== Caenorhabditis elegans NADH Ubiquinone Oxidoreductase (nuo-3) ==

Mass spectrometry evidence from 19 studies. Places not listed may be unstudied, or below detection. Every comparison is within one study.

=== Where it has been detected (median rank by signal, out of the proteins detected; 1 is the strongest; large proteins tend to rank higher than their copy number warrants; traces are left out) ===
whole animal | #830 of 5000 (3 studies, 750 to 1400)
young adult | #970 of 5200 (2 studies, 640 to 1300)
whole body | #970 of 5100 (4 studies, 590 to 1400)
adult worm | #730 of 2100 (1 study)
whole organism | #1300 of 4800 (4 studies, 940 to 1500)
intestine | #900 of 2100 (1 study)
larva | #1200 of 3300 (1 study)
L4 larva | #890 of 1700 (1 study)
gonad | #1200 of 2500 (1 study)
dauer larva | #1500 of 3100 (1 study)

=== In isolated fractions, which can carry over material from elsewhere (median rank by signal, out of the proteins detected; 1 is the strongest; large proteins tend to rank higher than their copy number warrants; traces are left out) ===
whole animal, polysomes | #350 of 2900 (1 study)
whole animal, insoluble fraction | #800 of 3900 (1 study)

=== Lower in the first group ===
soluble fraction of lysate from non-synchronized hsp-17 deletion Caenorhabditis elegans heated at 37 °C | added Hsp17 vs no added chaperone | 2.4x (n=4)
soluble fraction of lysate from non-synchronized hsp-17 deletion Caenorhabditis elegans heated at 37 °C | added Sip1 vs no added chaperone | 1.8x (n=4)
whole adult C. elegans worms | day 5 vs day 1 of adulthood, wild type | 1.9x (n=4)
whole adult C. elegans worms | day 15 vs day 1 of adulthood, wild type | 2.8x (n=4)

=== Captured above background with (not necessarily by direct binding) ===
antiserum co-immunoprecipitations from lysate of mixed-stage Caenorhabditis elegans worms | Sip1 pull-down vs pre-immune serum control, at 20 °C | 2.5x (n=3)

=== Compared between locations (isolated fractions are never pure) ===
Caenorhabditis elegans | gonad vs intestine, tissue pooled from five worms | 2.2x lower (n=4)
Caenorhabditis elegans | gonad vs intestine | 2.1x lower (n=3)